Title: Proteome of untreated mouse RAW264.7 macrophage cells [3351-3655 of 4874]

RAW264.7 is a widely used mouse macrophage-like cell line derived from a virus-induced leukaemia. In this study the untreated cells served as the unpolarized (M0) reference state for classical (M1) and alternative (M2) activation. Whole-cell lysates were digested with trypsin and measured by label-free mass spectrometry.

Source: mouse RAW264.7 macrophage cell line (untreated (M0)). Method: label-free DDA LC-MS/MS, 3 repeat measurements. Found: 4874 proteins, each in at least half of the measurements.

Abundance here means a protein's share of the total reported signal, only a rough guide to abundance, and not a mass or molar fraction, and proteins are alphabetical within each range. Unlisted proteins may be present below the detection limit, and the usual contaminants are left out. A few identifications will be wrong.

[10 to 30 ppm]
Aldehyde dehydrogenase X, mitochondrial (Aldh1b1); ATP synthase F(0) complex subunit k, mitochondrial (Atp5mk); UDP-N-acetylglucosamine--dolichyl-phosphate N-acetylglucosaminephosphotransferase (Dpagt1); Exocyst complex component 8 (Exoc8); Translation factor Guf1, mitochondrial (Guf1); EKC/KEOPS complex subunit Lage3 (Lage3); Negative elongation factor B (Nelfb); RING finger and CHY zinc finger domain-containing protein 1 (Rchy1).
Regulatory-associated protein of mTOR (Rptor); SAM and SH3 domain-containing protein 1 (Sash1); Transmembrane protein 106A (Tmem106a).

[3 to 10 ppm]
Acyl-CoA dehydrogenase family member 10 (Acad10); Acyl-coenzyme A thioesterase 8 (Acot8); Acetyl-coenzyme A synthetase, cytoplasmic (Acss2); Adipose-secreted signaling protein (Adissp); Aftiphilin (Aftph); Arf-GAP domain and FG repeat-containing protein 2 (Agfg2); 1-acyl-sn-glycerol-3-phosphate acyltransferase alpha (Agpat1); 1-acyl-sn-glycerol-3-phosphate acyltransferase epsilon (Agpat5); RNA demethylase ALKBH5 (Alkbh5); Anaphase-promoting complex subunit 2 (Anapc2); Anaphase-promoting complex subunit 4 (Anapc4); Serine/threonine-protein phosphatase 6 regulatory ankyrin repeat subunit A (Ankrd28); tRNA endonuclease ANKZF1 (Ankzf1); Apoptotic protease-activating factor 1 (Apaf1); Arf-GAP with Rho-GAP domain, ANK repeat and PH domain-containing protein 3 (Arap3); Rho GTPase-activating protein 18 (Arhgap18); Armadillo repeat-containing protein 8 (Armc8); Histone chaperone ASF1A (Asf1a); V-type proton ATPase 116 kDa subunit a 1 (Atp6v0a1).
Copper-transporting ATPase 1 (Atp7a); Methylglutaconyl-CoA hydratase, mitochondrial (Auh); Lipid droplet-regulating VLDL assembly factor AUP1 (Aup1); BPTF-associated chromatin complex component 1 (Bacc1); BAG family molecular chaperone regulator 5 (Bag5); Bcl-2-binding component 3 (Bbc3); B-cell lymphoma/leukemia 10 (Bcl10); Beclin-1 (Becn1); Vesicle transport protein SEC20 (Bnip1); Biorientation of chromosomes in cell division protein 1-like 1 (Bod1l); Bromodomain-containing protein 2 (Brd2); Carbonic anhydrase 5B, mitochondrial (Ca5b); Calcium/calmodulin-dependent protein kinase type II subunit gamma (Camk2g); Calcium/calmodulin-dependent protein kinase kinase 2 (Camkk2); Carbonyl reductase [NADPH] 3 (Cbr3); Coiled-coil domain-containing protein 12 (Ccdc12); Coiled-coil domain-containing protein 43 (Ccdc43); Coiled-coil domain-containing protein 6 (Ccdc6); Cyclin-T1 (Ccnt1).
Leukocyte surface antigen CD47 (Cd47); CD82 antigen (Cd82); Cyclin-dependent kinase 7 (Cdk7); Centromere protein V (Cenpv); Ceramide synthase 5 (Cers5); Centrin-3 (Cetn3); Small ribosomal subunit protein mS37 (Chchd1); Inhibitor of nuclear factor kappa-B kinase subunit alpha (Chuk); Cytosolic iron-sulfur assembly component 3 (Ciao3); H(+)/Cl(-) exchange transporter 7 (Clcn7); Lipid scramblase CLPTM1L (Clptm1l); CCR4-NOT transcription complex subunit 3 (Cnot3); Cytochrome c oxidase assembly factor 7 (Coa7); Conserved oligomeric Golgi complex subunit 4 (Cog4); 2-methoxy-6-polyprenyl-1,4-benzoquinol methylase, mitochondrial (Coq5); Cytochrome c oxidase assembly protein COX16 homolog, mitochondrial (Cox16); Cytochrome c oxidase copper chaperone (Cox17); Carboxypeptidase D (Cpd); Catenin alpha-1 (Ctnna1).
Spliceosome-associated protein CWC27 homolog (Cwc27); DDB1- and CUL4-associated factor 5 (Dcaf5); Dynactin subunit 6 (Dctn6); Derlin-2 (Derl2); Dehydrogenase/reductase SDR family member 13 (Dhrs13); Dehydrogenase/reductase SDR family member 4 (Dhrs4); ATP-dependent RNA helicase DHX58 (Dhx58); ATP-dependent RNA helicase DHX8 (Dhx8); Disks large-associated protein 5 (Dlgap5); DnaJ homolog subfamily B member 6 (Dnajb6); Dedicator of cytokinesis protein 1 (Dock1); Dedicator of cytokinesis protein 5 (Dock5); Docking protein 1 (Dok1); Diphthine--ammonia ligase (Dph6); 3-beta-hydroxysteroid-Delta(8),Delta(7)-isomerase (Ebp); Histone-lysine N-methyltransferase EHMT2 (Ehmt2); Probable RNA-binding protein EIF1AD (Eif1ad); Engulfment and cell motility protein 2 (Elmo2); Very long chain fatty acid elongase 5 (Elovl5).
Endonuclease domain-containing 1 protein (Endod1); Erbin (Erbin); ERI1 exoribonuclease 3 (Eri3); Exocyst complex component 7 (Exoc7); Nuclease EXOG, mitochondrial (Exog); Protein FAM32A (Fam32a); FAST kinase domain-containing protein 2, mitochondrial (Fastkd2); rRNA-processing protein FCF1 homolog (Fcf1); FH1/FH2 domain-containing protein 1 (Fhod1); Formin-binding protein 4 (Fnbp4); Fibronectin type III domain-containing protein 3B (Fndc3b); Tissue alpha-L-fucosidase (Fuca1); Galactose mutarotase (Galm); GRIP and coiled-coil domain-containing protein 1 (Gcc1); Lysophospholipase D GDPD1 (Gdpd1); Golgi to ER traffic protein 4 homolog (Get4); Vitamin K-dependent gamma-carboxylase (Ggcx); Glutamine synthetase (Glul); Glia maturation factor gamma (Gmfg).
Golgi membrane protein 1 (Golm1); Golgi phosphoprotein 3 (Golph3); Golgi SNAP receptor complex member 1 (Gosr1); G patch domain-containing protein 4 (Gpatch4); Glycogen synthase kinase-3 alpha (Gsk3a); Glutathione synthetase (Gss); Glutathione S-transferase theta-3 (Gstt3); General transcription factor 3C polypeptide 1 (Gtf3c1); GTP-binding protein 2 (Gtpbp2); Guanylate kinase (Guk1); HBS1-like protein (Hbs1l); Hematopoietic prostaglandin D synthase (Hpgds); BLOC-2 complex member HPS6 (Hps6); Iron-sulfur cluster co-chaperone protein HscB (Hscb); Inactive hydroxysteroid dehydrogenase-like protein 1 (Hsdl1); Serine protease HTRA2, mitochondrial (Htra2); Interferon-activable protein 203 (Ifi203); Interferon-induced protein with tetratricopeptide repeats 2 (Ifit2); Inositol monophosphatase 2 (Impa2).
Integrator complex subunit 10 (Ints10); Integrator complex subunit 15 (Ints15); Integrator complex subunit 9 (Ints9); Isochorismatase domain-containing protein 2A (Isoc2a); Inositol 1,4,5-trisphosphate-gated calcium channel ITPR2 (Itpr2); E3 ubiquitin-protein ligase KCMF1 (Kcmf1); Kinesin-like protein KIF23 (Kif23); GTPase KRas (Kras); Low density lipoprotein receptor adapter protein 1 (Ldlrap1); RNA polymerase-associated protein LEO1 (Leo1); LETM1 domain-containing protein 1 (Letmd1); Galectin-8 (Lgals8); Hormone-sensitive lipase (Lipe); Endoplasmic reticulum junction formation protein lunapark (Lnpk); Lysophosphatidylcholine acyltransferase 1 (Lpcat1); DISP complex protein LRCH3 (Lrch3); Leucine-rich repeat flightless-interacting protein 2 (Lrrfip2); Leucine-rich repeat and WD repeat-containing protein 1 (LRWD1); U6 snRNA-associated Sm-like protein LSm1 (Lsm1).
Lymphocyte antigen 86 (Ly86); Leucine zipper transcription factor-like protein 1 (Lztfl1); Amine oxidase [flavin-containing] A (Maoa); Mitogen-activated protein kinase kinase kinase 5 (Map3k5); E3 ubiquitin-protein ligase MARCHF5 (Marchf5); Serine/threonine-protein kinase MARK2 (Mark2); Magnesium-dependent phosphatase 1 (Mdp1); NADP-dependent malic enzyme (Me1); Mediator of RNA polymerase II transcription subunit 1 (Med1); RNA N(6)-adenosine-methyltransferase METTL16 (Mettl16); Glutathione S-transferase 3, mitochondrial (Mgst3); Allergin-1 (Milr1); GATOR2 complex protein MIOS (Mios); Mitochondrial intermediate peptidase (Mipep); Large ribosomal subunit protein uL14m (Mrpl14); Large ribosomal subunit protein bL20m (Mrpl20); Large ribosomal subunit protein uL23m (Mrpl23); Large ribosomal subunit protein mL50 (Mrpl50); Large ribosomal subunit protein mL66 (Mrps18a).
Small ribosomal subunit protein mS25 (Mrps25); Small ribosomal subunit protein mS33 (Mrps33); RNA-binding protein Musashi homolog 2 (Msi2); Mitochondrial peptide methionine sulfoxide reductase (Msra); Phosphatidylinositol-3,5-bisphosphate 3-phosphatase MTMR6 (Mtmr6); N-alpha-acetyltransferase 40 (Naa40); Complex I intermediate-associated protein 30, mitochondrial (Ndufaf1); Negative elongation factor E (Nelfe); Neudesin (Nenf); NFAT activation molecule 1 (Nfam1); Nipped-B-like protein (Nipbl); Nucleoside diphosphate kinase 3 (Nme3); Glycylpeptide N-tetradecanoyltransferase 2 (Nmt2); U3 small nucleolar RNA-associated protein NOL7 (Nol7); Ribosome biogenesis protein NOP53 (Nop53); N-terminal Xaa-Pro-Lys N-methyltransferase 1 (Ntmt1); Cytosolic Fe-S cluster assembly factor NUBP1 (Nubp1); NTF2-related export protein 1 (Nxt1); Origin recognition complex subunit 5 (Orc5).
Inactive ubiquitin thioesterase OTULINL (Otulinl); Oxidation resistance protein 1 (Oxr1); Mitochondrial import inner membrane translocase subunit TIM16 (Pam16); Protein PAT1 homolog 1 (Patl1); Protein polybromo-1 (Pbrm1); Retinal rod rhodopsin-sensitive cGMP 3',5'-cyclic phosphodiesterase subunit delta (Pde6d); Protein disulfide-isomerase A5 (Pdia5); Peroxisomal biogenesis factor 19 (Pex19); Peroxisomal biogenesis factor 3 (Pex3); 6-phosphofructo-2-kinase/fructose-2,6-bisphosphatase 4 (Pfkfb4); Protein-glucosylgalactosylhydroxylysine glucosidase (Pgghg); Geranylgeranyl transferase type-1 subunit beta (Pggt1b); CDP-diacylglycerol--glycerol-3-phosphate 3-phosphatidyltransferase, mitochondrial (Pgs1); Histone lysine demethylase PHF8 (Phf8); PIN2/TERF1-interacting telomerase inhibitor 1 (Pinx1); Phosphatidylinositol 5-phosphate 4-kinase type-2 beta (Pip4k2b); Phosphatidylinositol 4-phosphate 5-kinase type-1 alpha (Pip5k1a); Putative phospholipase B-like 2 (Plbd2); Inactive phospholipase C-like protein 2 (Plcl2).
Pogo transposable element with ZNF domain (Pogz); DNA polymerase beta (Polb); DNA polymerase epsilon subunit 3 (Pole3); DNA-directed RNA polymerase I subunit RPA2 (Polr1b); Nuclear envelope pore membrane protein POM 121 (Pom121); Peptidyl-prolyl cis-trans isomerase F, mitochondrial (Ppif); Inositol hexakisphosphate and diphosphoinositol-pentakisphosphate kinase 2 (Ppip5k2); Protein phosphatase 1F (Ppm1f); Protein phosphatase 1H (Ppm1h); Protoporphyrinogen oxidase (Ppox); PRA1 family protein 2 (Praf2); Lysosomal Pro-X carboxypeptidase (Prcp); Protein arginine N-methyltransferase 6 (Prmt6); Presenilin-2 (Psen2); tRNA pseudouridine synthase Pus10 (Pus10); PX domain-containing protein kinase-like protein (Pxk); Uncharacterized protein FLJ45252 homolog (Q6PIU9); UPF0688 protein C1orf174 homolog (Q80WR5); Transcriptional regulator QRICH1 (Qrich1).
Queuine tRNA-ribosyltransferase accessory subunit 2 (Qtrt2); Ras-related protein Rab-11A (Rab11a); Ras-related protein Rab-12 (Rab12); Serine hydrolase RBBP9 (Rbbp9); RNA-binding motif, single-stranded-interacting protein 1 (Rbms1); Roquin-1 (Rc3h1); Regulator of G-protein signaling 14 (Rgs14); Serine/threonine-protein kinase RIO3 (Riok3); Regulator of microtubule dynamics protein 3 (Rmdn3); E3 ubiquitin-protein ligase RMND5A (Rmnd5a); E3 ubiquitin-protein ligase RNF126 (Rnf126); RNA polymerase II-associated protein 1 (Rpap1); Ribonuclease P protein subunit p38 (Rpp38); Arginine/serine-rich coiled-coil protein 2 (Rsrc2); Retinoic acid receptor RXR-beta (Rxrb); SAP30-binding protein (Sap30bp); Small COPII coat GTPase SAR1A (Sar1a); Splicing factor, arginine/serine-rich 19 (Scaf1); SCY1-like protein 2 (Scyl2).
Septin-6 (Septin6); Endophilin-B2 (Sh3glb2); Sialate O-acetylesterase (Siae); Solute carrier family 12 member 9 (Slc12a9); Solute carrier family 35 member F6 (Slc35f6); Choline transporter-like protein 1 (Slc44a1); Anion exchange protein 2 (Slc4a2); Y+L amino acid transporter 2 (Slc7a6); Antileukoproteinase (Slpi); Cyclic GMP-AMP phosphodiesterase SMPDL3A (Smpdl3a); Beta-2-syntrophin (Sntb2); Sorting nexin-30 (Snx30); Spermatogenesis-associated serine-rich protein 2 (Spats2); Protein spinster homolog 1 (Spns1); Signal peptide peptidase-like 2A (Sppl2a); Steroid receptor RNA activator 1 (Sra1); S1 RNA-binding domain-containing protein 1 (Srbd1); Signal recognition particle 19 kDa protein (Srp19); Metalloreductase STEAP3 (Steap3).
Syntaxin-16 (Stx16); SURP and G-patch domain-containing protein 1 (Sugp1); Synapse-associated protein 1 (Syap1); SUZ RNA-binding domain-containing (Szrd1); RISC-loading complex subunit TARBP2 (Tarbp2); TBC1 domain family member 17 (Tbc1d17); Tyrosyl-DNA phosphodiesterase 1 (Tdp1); Tudor domain-containing protein 7 (Tdrd7); Protein timeless homolog (Timeless); Mitochondrial import inner membrane translocase subunit Tim10 B (Timm10b); Mitochondrial import inner membrane translocase subunit Tim23 (Timm23); Mitochondrial import inner membrane translocase subunit Tim29 (Timm29); Triokinase/FMN cyclase (Tkfc); Protein kish-A (Tmem167a); Membralin (Tmem259); Toll-interacting protein (Tollip); Target of Myb1 membrane trafficking protein (Tom1); DNA topoisomerase 3-beta-1 (Top3b); TOX high mobility group box family member 4 (Tox4).
EKC/KEOPS complex subunit Tprkb (Tprkb); TNF receptor-associated factor 1 (Traf1); Trafficking protein particle complex subunit 4 (Trappc4); Activating signal cointegrator 1 (Trip4); tRNA methyltransferase 10 homolog C (Trmt10c); tRNA (guanine(37)-N(1))-methyltransferase (Trmt5); TSC22 domain family protein 4 (Tsc22d4); Pre-rRNA-processing protein TSR2 homolog (Tsr2); U5 small nuclear ribonucleoprotein TSSC4 (Tssc4); Tubulin beta-2A chain (Tubb2a); Ubiquitin-conjugating enzyme E2 D2 (Ube2d2); NEDD8-conjugating enzyme UBE2F (Ube2f); (E3-independent) E2 ubiquitin-conjugating enzyme UBE2O (Ube2o); Ubiquitin-conjugating enzyme E2 variant 2 (Ube2v2); UDP-glucose 6-dehydrogenase (Ugdh); Nucleolar pre-ribosomal-associated protein 1 (Urb1); Ubiquitin carboxyl-terminal hydrolase 47 (Usp47); Vacuolar protein sorting-associated protein 4A (Vps4a); WD repeat-containing protein 37 (Wdr37).
tRNA (34-2'-O)-methyltransferase regulator WDR6 (Wdr6); Xaa-Pro aminopeptidase 3 (Xpnpep3); Protein YIF1B (Yif1b); Protein YIPF3 (Yipf3); Threonylcarbamoyl-AMP synthase (Yrdc); Protein archease (Zbtb8os); rRNA N(6)-adenosine-methyltransferase ZCCHC4 (Zcchc4); Zinc finger protein 330 (Znf330); Zinc finger protein 593 (Znf593).